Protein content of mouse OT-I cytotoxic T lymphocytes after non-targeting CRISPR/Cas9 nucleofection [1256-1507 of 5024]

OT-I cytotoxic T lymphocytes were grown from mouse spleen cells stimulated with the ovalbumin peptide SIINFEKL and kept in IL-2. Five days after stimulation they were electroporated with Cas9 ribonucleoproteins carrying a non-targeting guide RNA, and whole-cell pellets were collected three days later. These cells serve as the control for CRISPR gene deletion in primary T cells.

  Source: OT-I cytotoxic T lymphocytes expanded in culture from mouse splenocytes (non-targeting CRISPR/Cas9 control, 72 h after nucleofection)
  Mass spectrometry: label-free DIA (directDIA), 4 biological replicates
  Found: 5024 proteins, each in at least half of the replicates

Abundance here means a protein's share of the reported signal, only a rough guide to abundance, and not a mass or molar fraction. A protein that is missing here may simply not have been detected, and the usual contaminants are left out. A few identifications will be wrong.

| rank | gene | protein | share (ppm) |
| --- | --- | --- | --- |
| 1256 | Glrx | Glutaredoxin-1 | 82 |
| 1257 | Actr1b | Beta-centractin | 81 |
| 1258 | Rab5c | Ras-related protein Rab-5C | 81 |
| 1259 | Atl3 | Atlastin-3 | 81 |
| 1260 | Arhgap1 | Rho GTPase-activating protein 1 | 81 |
| 1261 | Eif1a | Eukaryotic translation initiation factor 1A | 81 |
| 1262 | Tomm70 | Mitochondrial import receptor subunit TOM70 | 81 |
| 1263 | Dhrs7b | Dehydrogenase/reductase SDR family member 7B | 81 |
| 1264 | Acadvl | Very long-chain specific acyl-CoA dehydrogenase, mitochondrial | 81 |
| 1265 | Srsf5 | Serine/arginine-rich splicing factor 5 | 81 |
| 1266 | Ciapin1 | Anamorsin | 80 |
| 1267 | Fkbp2 | Peptidyl-prolyl cis-trans isomerase FKBP2 | 80 |
| 1268 | Stat5b | Signal transducer and activator of transcription 5B | 80 |
| 1269 | Ikzf1 | DNA-binding protein Ikaros | 80 |
| 1270 | Pfdn2 | Prefoldin subunit 2 | 80 |
| 1271 | Cab39 | Calcium-binding protein 39 | 80 |
| 1272 | Dpf2 | Zinc finger protein ubi-d4 | 80 |
| 1273 | Stxbp2 | Syntaxin-binding protein 2 | 79 |
| 1274 | Prpf4 | U4/U6 small nuclear ribonucleoprotein Prp4 | 79 |
| 1275 | Zc3h15 | Zinc finger CCCH domain-containing protein 15 | 79 |
| 1276 | Pstpip1 | Proline-serine-threonine phosphatase-interacting protein 1 | 78 |
| 1277 | B4galnt1 | Beta-1,4 N-acetylgalactosaminyltransferase 1 | 78 |
| 1278 | Ddt | D-dopachrome decarboxylase | 78 |
| 1279 | Wdr75 | WD repeat-containing protein 75 | 78 |
| 1280 | Nifk | MKI67 FHA domain-interacting nucleolar phosphoprotein | 78 |
| 1281 | Gnb1 | Guanine nucleotide-binding protein G(I)/G(S)/G(T) subunit beta-1 | 78 |
| 1282 | Ppp5c | Serine/threonine-protein phosphatase 5 | 78 |
| 1283 | Pdcd10 | Programmed cell death protein 10 | 78 |
| 1284 | Rtn3 | Reticulon-3 | 78 |
| 1285 | Ebna1bp2 | Probable rRNA-processing protein EBP2 | 77 |
| 1286 | Sec11a | Signal peptidase complex catalytic subunit SEC11A | 77 |
| 1287 | Safb | Scaffold attachment factor B1 | 77 |
| 1288 | Get3 | ATPase GET3 | 77 |
| 1289 | Naa50 | N-alpha-acetyltransferase 50 | 77 |
| 1290 | Emc1 | ER membrane protein complex subunit 1 | 77 |
| 1291 | Luc7l2 | Putative RNA-binding protein Luc7-like 2 | 77 |
| 1292 | Gigyf2 | GRB10-interacting GYF protein 2 | 77 |
| 1293 | Trmt2a | tRNA (uracil-5-)-methyltransferase homolog A | 77 |
| 1294 | Ddx54 | ATP-dependent RNA helicase DDX54 | 77 |
| 1295 | Utp15 | U3 small nucleolar RNA-associated protein 15 homolog | 76 |
| 1296 | Iars2 | Isoleucine--tRNA ligase, mitochondrial | 76 |
| 1297 | Akt1 | RAC-alpha serine/threonine-protein kinase | 76 |
| 1298 | Ifitm1 | Interferon-induced transmembrane protein 1 | 76 |
| 1299 | Xrcc5 | X-ray repair cross-complementing protein 5 | 76 |
| 1300 | Emb | Embigin | 76 |
| 1301 | Snx3 | Sorting nexin-3 | 76 |
| 1302 | Glo1 | Lactoylglutathione lyase | 76 |
| 1303 | Acap1 | Arf-GAP with coiled-coil, ANK repeat and PH domain-containing protein 1 | 76 |
| 1304 | Nup88 | Nuclear pore complex protein Nup88 | 76 |
| 1305 | Qdpr | Dihydropteridine reductase | 76 |
| 1306 | Itgb7 | Integrin beta-7 | 76 |
| 1307 | Pmpcb | Mitochondrial-processing peptidase subunit beta | 75 |
| 1308 | Rad23a | UV excision repair protein RAD23 homolog A | 75 |
| 1309 | Sart3 | Spliceosome associated factor 3, U4/U6 recycling protein | 75 |
| 1310 | Ube3a | Ubiquitin-protein ligase E3A | 75 |
| 1311 | Dnajc13 | DnaJ heat shock protein family (Hsp40) member C13 | 75 |
| 1312 | Zyx | Zyxin | 75 |
| 1313 | Pdcd5 | Programmed cell death protein 5 | 75 |
| 1314 | Ercc2 | General transcription and DNA repair factor IIH helicase subunit XPD | 75 |
| 1315 | Pcnp | PEST proteolytic signal-containing nuclear protein | 75 |
| 1316 | Txndc5 | Thioredoxin domain-containing protein 5 | 75 |
| 1317 | Wdr12 | Ribosome biogenesis protein WDR12 | 75 |
| 1318 | Acads | Short-chain specific acyl-CoA dehydrogenase, mitochondrial | 75 |
| 1319 | Dock11 | Dedicator of cytokinesis protein 11 | 75 |
| 1320 | Bcap31 | B-cell receptor-associated protein 31 | 75 |
| 1321 | Basp1 | Brain acid soluble protein 1 | 75 |
| 1322 | Arfgap2 | ADP-ribosylation factor GTPase-activating protein 2 | 74 |
| 1323 | Arpp19 | cAMP-regulated phosphoprotein 19 | 74 |
| 1324 | Cops2 | COP9 signalosome complex subunit 2 | 74 |
| 1325 | Ipo11 | Importin-11 | 74 |
| 1326 | Pnn | Pinin | 74 |
| 1327 | Ddx23 | DEAD (Asp-Glu-Ala-Asp) box polypeptide 23 | 74 |
| 1328 | Usp16 | Ubiquitin carboxyl-terminal hydrolase 16 | 74 |
| 1329 | Rab8a | Ras-related protein Rab-8A | 74 |
| 1330 | Fkbp8 | Peptidyl-prolyl cis-trans isomerase FKBP8 | 74 |
| 1331 | Rps6ka1 | Ribosomal protein S6 kinase alpha-1 | 74 |
| 1332 | Calu | Calumenin | 74 |
| 1333 | Cope | Coatomer subunit epsilon | 74 |
| 1334 | Nub1 | NEDD8 ultimate buster 1 | 74 |
| 1335 | Plrg1 | Pleiotropic regulator 1 | 73 |
| 1336 | Pkn1 | Serine/threonine-protein kinase N1 | 73 |
| 1337 | Xpnpep1 | Xaa-Pro aminopeptidase 1 | 73 |
| 1338 | Sec13 | Protein SEC13 homolog | 73 |
| 1339 | Slc7a5 | Large neutral amino acids transporter small subunit 1 | 73 |
| 1340 | Cpsf2 | Cleavage and polyadenylation specificity factor subunit 2 | 73 |
| 1341 | Nxf1 | Nuclear RNA export factor 1 | 73 |
| 1342 | Apbb1ip | Amyloid beta A4 precursor protein-binding family B member 1-interacting protein | 73 |
| 1343 | Sec23ip | SEC23-interacting protein | 73 |
| 1344 | Dynll1 | Dynein light chain 1, cytoplasmic | 72 |
| 1345 | Nubp2 | Cytosolic Fe-S cluster assembly factor NUBP2 | 72 |
| 1346 | Slc1a5 | Neutral amino acid transporter B(0) | 72 |
| 1347 | Naa10 | N-alpha-acetyltransferase 10 | 72 |
| 1348 | Lypla1 | Acyl-protein thioesterase 1 | 72 |
| 1349 | Rab6a | Ras-related protein Rab-6A | 72 |
| 1350 | Utp4 | U3 small nucleolar RNA-associated protein 4 homolog | 72 |
| 1351 | Cd8b | T-cell surface glycoprotein CD8 beta chain | 72 |
| 1352 | Suclg2 | Succinate--CoA ligase [GDP-forming] subunit beta, mitochondrial | 72 |
| 1353 | Coa7 | Cytochrome c oxidase assembly factor 7 | 72 |
| 1354 | Unc13d | Protein unc-13 homolog D | 72 |
| 1355 | Sp110 | Sp110 nuclear body protein | 72 |
| 1356 | Pik3cd | Phosphatidylinositol 4,5-bisphosphate 3-kinase catalytic subunit delta isoform | 71 |
| 1357 | Rrp9 | U3 small nucleolar RNA-interacting protein 2 | 71 |
| 1358 | Mad2l1 | Mitotic spindle assembly checkpoint protein MAD2A | 71 |
| 1359 | Timm44 | Mitochondrial import inner membrane translocase subunit TIM44 | 71 |
| 1360 | Bms1 | BMS1 homolog, ribosome assembly protein (Yeast) | 71 |
| 1361 | Aldh2 | Aldehyde dehydrogenase, mitochondrial | 71 |
| 1362 | Rad50 | DNA repair protein RAD50 | 71 |
| 1363 | Fis1 | Mitochondrial fission 1 protein | 71 |
| 1364 | Ndufs3 | NADH dehydrogenase [ubiquinone] iron-sulfur protein 3, mitochondrial | 70 |
| 1365 | Prpf3 | U4/U6 small nuclear ribonucleoprotein Prp3 | 70 |
| 1366 | Timm50 | Mitochondrial import inner membrane translocase subunit TIM50 | 70 |
| 1367 | Prf1 | Perforin-1 | 70 |
| 1368 | Acp1 | Low molecular weight phosphotyrosine protein phosphatase | 70 |
| 1369 | Itpa | Inosine triphosphate pyrophosphatase | 70 |
| 1370 | Fip1l1 | Pre-mRNA 3'-end-processing factor FIP1 | 70 |
| 1371 | Rab10 | Ras-related protein Rab-10 | 70 |
| 1372 | Ubqln1 | Ubiquilin-1 | 70 |
| 1373 | Gnas | Guanine nucleotide-binding protein G(s) subunit alpha isoforms short | 70 |
| 1374 | Clns1a | Methylosome subunit pICln | 70 |
| 1375 | S100a13 | Protein S100-A13 | 70 |
| 1376 | Copz1 | Coatomer subunit zeta-1 | 70 |
| 1377 | Cpne1 | Copine-1 | 70 |
| 1378 | Pck2 | Phosphoenolpyruvate carboxykinase [GTP], mitochondrial | 69 |
| 1379 | Cog1 | Conserved oligomeric Golgi complex subunit 1 | 69 |
| 1380 | Gimap9 | GTPase IMAP family member 9 | 69 |
| 1381 | Fam162a | Protein FAM162A | 69 |
| 1382 | Gusb | Beta-glucuronidase | 69 |
| 1383 | Rnps1 | RNA-binding protein with serine-rich domain 1 | 69 |
| 1384 | Srpk1 | SRSF protein kinase 1 | 69 |
| 1385 | Nop14 | Nucleolar protein 14 | 69 |
| 1386 | Rfc1 | Replication factor C subunit 1 | 69 |
| 1387 | Ppat | Amidophosphoribosyltransferase | 69 |
| 1388 | Ppp1cb | Serine/threonine-protein phosphatase PP1-beta catalytic subunit | 69 |
| 1389 | Aqr | RNA helicase aquarius | 68 |
| 1390 | Tmed9 | Transmembrane emp24 domain-containing protein 9 | 68 |
| 1391 | Larp4 | La-related protein 4 | 68 |
| 1392 | Hnrnpdl | Heterogeneous nuclear ribonucleoprotein D-like | 68 |
| 1393 | Emg1 | Ribosomal RNA small subunit methyltransferase NEP1 | 68 |
| 1394 | Slc25a13 | Electrogenic aspartate/glutamate antiporter SLC25A13, mitochondrial | 68 |
| 1395 | Tbc1d15 | TBC1 domain family member 15 | 68 |
| 1396 | Picalm | Phosphatidylinositol-binding clathrin assembly protein | 68 |
| 1397 | Pitpnb | Phosphatidylinositol transfer protein beta isoform | 68 |
| 1398 | Rnmt | mRNA cap guanine-N(7) methyltransferase | 68 |
| 1399 | Dnajc3 | DnaJ homolog subfamily C member 3 | 68 |
| 1400 | Eif4g3 | Eukaryotic translation initiation factor 4 gamma 3 | 68 |
| 1401 | Slc2a1 | Solute carrier family 2, facilitated glucose transporter member 1 | 68 |
| 1402 | Csnk2b | Casein kinase II subunit beta | 67 |
| 1403 | Tm9sf2 | Transmembrane 9 superfamily member 2 | 67 |
| 1404 | Nedd8 | Ubiquitin-like protein NEDD8 | 67 |
| 1405 | Usp15 | Ubiquitin carboxyl-terminal hydrolase 15 | 67 |
| 1406 | Sec61b | Protein transport protein Sec61 subunit beta | 67 |
| 1407 | Ubash3a | Ubiquitin-associated and SH3 domain-containing protein A | 67 |
| 1408 | Eci1 | Enoyl-CoA delta isomerase 1, mitochondrial | 67 |
| 1409 | Edf1 | Endothelial differentiation-related factor 1 | 67 |
| 1410 | Gatad2b | Transcriptional repressor p66-beta | 67 |
| 1411 | Srsf11 | Serine and arginine-rich-splicing factor 11 | 67 |
| 1412 | Oxsr1 | Serine/threonine-protein kinase OSR1 | 67 |
| 1413 | Afg3l2 | Mitochondrial inner membrane m-AAA protease component AFG3L2 | 67 |
| 1414 | Lsm4 | U6 snRNA-associated Sm-like protein LSm4 | 66 |
| 1415 | Bysl | Bystin | 66 |
| 1416 | Gnpda1 | Glucosamine-6-phosphate deaminase 1 | 66 |
| 1417 | Pus7 | Pseudouridylate synthase 7 homolog | 66 |
| 1418 | Uqcrfs1 | Cytochrome b-c1 complex subunit Rieske, mitochondrial | 66 |
| 1419 | Ube2c | Ubiquitin-conjugating enzyme E2 C | 66 |
| 1420 | Ebp | 3-beta-hydroxysteroid-Delta(8),Delta(7)-isomerase | 66 |
| 1421 | Elac2 | Zinc phosphodiesterase ELAC protein 2 | 66 |
| 1422 | Nob1 | RNA-binding protein NOB1 | 66 |
| 1423 | Skic8 | Superkiller complex protein 8 | 66 |
| 1424 | M6pr | Cation-dependent mannose-6-phosphate receptor | 66 |
| 1425 | Gps1 | COP9 signalosome complex subunit 1 | 66 |
| 1426 | Rab18 | Ras-related protein Rab-18 | 66 |
| 1427 | Ndufs2 | NADH dehydrogenase [ubiquinone] iron-sulfur protein 2, mitochondrial | 66 |
| 1428 | Hmox2 | Heme oxygenase 2 | 65 |
| 1429 | Sdf2l1 | Stromal cell-derived factor 2-like protein 1 | 65 |
| 1430 | Ppp6r3 | Serine/threonine-protein phosphatase 6 regulatory subunit 3 | 65 |
| 1431 | Bola2 | BolA-like protein 2 | 65 |
| 1432 | Lyar | Cell growth-regulating nucleolar protein | 65 |
| 1433 | Hsd17b4 | Peroxisomal multifunctional enzyme type 2 | 65 |
| 1434 | Irf2bp2 | Interferon regulatory factor 2-binding protein 2 | 65 |
| 1435 | Chd8 | Chromodomain-helicase-DNA-binding protein 8 | 65 |
| 1436 | Wdhd1 | WD repeat and HMG-box DNA-binding protein 1 | 65 |
| 1437 | Egfr | Epidermal growth factor receptor | 65 |
| 1438 | Nedd4 | E3 ubiquitin-protein ligase NEDD4 | 65 |
| 1439 | Papola | Poly(A) polymerase alpha | 65 |
| 1440 | Ap1g1 | AP-1 complex subunit gamma-1 | 65 |
| 1441 | Ap3b1 | AP-3 complex subunit beta-1 | 64 |
| 1442 | Ubfd1 | Ubiquitin domain-containing protein UBFD1 | 64 |
| 1443 | Rnaseh2a | Ribonuclease H2 subunit A | 64 |
| 1444 | Gar1 | H/ACA ribonucleoprotein complex subunit 1 | 64 |
| 1445 | Cebpz | CCAAT/enhancer-binding protein zeta | 64 |
| 1446 | Ergic1 | Endoplasmic reticulum-Golgi intermediate compartment protein 1 | 64 |
| 1447 | Cmas | N-acylneuraminate cytidylyltransferase | 64 |
| 1448 | Srprb | Signal recognition particle receptor subunit beta | 64 |
| 1449 | Tbca | Tubulin-specific chaperone A | 64 |
| 1450 | Polr1a | DNA-directed RNA polymerase I subunit RPA1 | 64 |
| 1451 | Xpo7 | Exportin-7 | 64 |
| 1452 | Kif23 | Kinesin-like protein KIF23 | 64 |
| 1453 | Memo1 | Protein MEMO1 | 64 |
| 1454 | Syne3 | Nesprin-3 | 63 |
| 1455 | Rpl7l1 | Large ribosomal subunit protein uL30-like 1 | 63 |
| 1456 | Kif4 | Chromosome-associated kinesin KIF4 | 63 |
| 1457 | Mrps22 | Small ribosomal subunit protein mS22 | 63 |
| 1458 | Pygm | Glycogen phosphorylase, muscle form | 63 |
| 1459 | Psmb9 | Proteasome subunit beta type-9 | 63 |
| 1460 | Baz1a | Bromodomain adjacent to zinc finger domain protein 1A | 63 |
| 1461 | Wbp11 | WW domain-binding protein 11 | 63 |
| 1462 | Il2ra | Interleukin-2 receptor subunit alpha | 63 |
| 1463 | Gak | Cyclin-G-associated kinase | 63 |
| 1464 | Exosc8 | Exosome complex component RRP43 | 63 |
| 1465 | Man2b1 | Lysosomal alpha-mannosidase | 63 |
| 1466 | Kif22 | Kinesin-like protein KIF22 | 62 |
| 1467 | Sacm1l | Phosphatidylinositol-3-phosphatase SAC1 | 62 |
| 1468 | Vps29 | Vacuolar protein sorting-associated protein 29 | 62 |
| 1469 | Rpa2 | Replication protein A 32 kDa subunit | 62 |
| 1470 | Ndufa10 | NADH dehydrogenase [ubiquinone] 1 alpha subcomplex subunit 10, mitochondrial | 62 |
| 1471 | Crkl | Crk-like protein | 62 |
| 1472 | Mrpl12 | Large ribosomal subunit protein bL12m | 62 |
| 1473 | Elp3 | Elongator complex protein 3 | 62 |
| 1474 | Rap1gds1 | Rap1 GTPase-GDP dissociation stimulator 1 | 62 |
| 1475 | Cyb5r3 | NADH-cytochrome b5 reductase 3 | 62 |
| 1476 | Larp7 | La-related protein 7 | 62 |
| 1477 | Sgta | Small glutamine-rich tetratricopeptide repeat-containing protein alpha | 62 |
| 1478 | Scfd1 | Sec1 family domain-containing protein 1 | 62 |
| 1479 | Pld3 | 5'-3' exonuclease PLD3 | 61 |
| 1480 | Cul2 | Cullin-2 | 61 |
| 1481 | Mov10 | Putative helicase MOV-10 | 61 |
| 1482 | Dnttip2 | Deoxynucleotidyltransferase terminal-interacting protein 2 | 61 |
| 1483 | Ik | Protein Red | 61 |
| 1484 | Ap3d1 | AP-3 complex subunit delta-1 | 61 |
| 1485 | Dbi | Acyl-CoA-binding protein | 61 |
| 1486 | Arpc5l | Actin-related protein 2/3 complex subunit 5-like protein | 61 |
| 1487 | Nip7 | 60S ribosome subunit biogenesis protein NIP7 homolog | 61 |
| 1488 | Sec63 | Translocation protein SEC63 homolog | 61 |
| 1489 | Rdh11 | Retinol dehydrogenase 11 | 61 |
| 1490 | Ncstn | Nicastrin | 61 |
| 1491 | Fam98b | Protein FAM98B | 61 |
| 1492 | Tbcb | Tubulin-folding cofactor B | 61 |
| 1493 | Strn | Striatin | 60 |
| 1494 | Eif2b3 | Eukaryotic translation initiation factor 2B, subunit 3 | 60 |
| 1495 | Ndufa9 | NADH dehydrogenase [ubiquinone] 1 alpha subcomplex subunit 9, mitochondrial | 60 |
| 1496 | Grwd1 | Glutamate-rich WD repeat-containing protein 1 | 60 |
| 1497 | Aak1 | AP2-associated protein kinase 1 | 60 |
| 1498 | Zpr1 | Zinc finger protein ZPR1 | 60 |
| 1499 | Oga | Protein O-GlcNAcase | 60 |
| 1500 | Xpot | Exportin-T | 60 |
| 1501 | Ubxn1 | UBX domain-containing protein 1 | 60 |
| 1502 | Ppp2r1b | Serine/threonine-protein phosphatase 2A 65 kDa regulatory subunit A beta isoform | 60 |
| 1503 | Pdcd4 | Programmed cell death protein 4 | 60 |
| 1504 | Znf207 | BUB3-interacting and GLEBS motif-containing protein ZNF207 | 60 |
| 1505 | Hnrnpll | Heterogeneous nuclear ribonucleoprotein L-like | 60 |
| 1506 | Tmx1 | Thioredoxin-related transmembrane protein 1 | 60 |
| 1507 | Nmes1 | Normal mucosa of esophagus-specific gene 1 protein | 60 |